# RND efflux system, outer membrane lipoprotein, NodT family (ZMO0798) in Zymomonas mobilis

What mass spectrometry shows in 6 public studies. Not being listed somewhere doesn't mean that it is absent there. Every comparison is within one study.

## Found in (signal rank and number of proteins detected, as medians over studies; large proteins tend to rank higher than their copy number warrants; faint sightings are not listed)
- cultured cells	no. 970 of 1500 (6 studies, 940 to 1100)

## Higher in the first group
- cellobiose-adapted growth vs glucose growth — cell pellets of Zymomonas mobilis ZM4 expressing Caulobacter crescentus glycosyl hydrolase GH3 — 2.4x (n=3)
- sucrose-adapted growth vs glucose growth — cell pellets of Zymomonas mobilis ZM4 expressing Caulobacter crescentus glycosyl hydrolase GH3 — 2.2x (n=3)
- cellobiose-adapted growth vs glucose growth — extracellular fraction (culture supernatant) of Zymomonas mobilis ZM4 expressing Caulobacter crescentus glycosyl hydrolase GH3 — 2.7x (n=3)
- sucrose-adapted growth vs glucose growth — extracellular fraction (culture supernatant) of Zymomonas mobilis ZM4 expressing Caulobacter crescentus glycosyl hydrolase GH3 — 1.5x (n=3)
- 0.1 M isobutanol vs untreated minimal medium — Zymomonas mobilis ZM4 cultures grown anaerobically — 2.2x (n=4)
- 0.15 M isobutanol vs untreated minimal medium — Zymomonas mobilis ZM4 cultures grown anaerobically — 2.5x (n=4)

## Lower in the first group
- aerobic vs anaerobic growth, rich medium, growth phase — Zymomonas mobilis ZM4 cells grown in rich medium with glucose — 2.5x (n=3)
- aerobic vs anaerobic growth, rich medium, stationary phase — Zymomonas mobilis ZM4 cells grown in rich medium with glucose — 3.2x (n=3)
- 50% hydrolysate vs minimal medium — Zymomonas mobilis ZM4 cultures grown anaerobically — 2x (n=3)
- 100% hydrolysate vs minimal medium — Zymomonas mobilis ZM4 cultures grown anaerobically — 4.5x (n=3)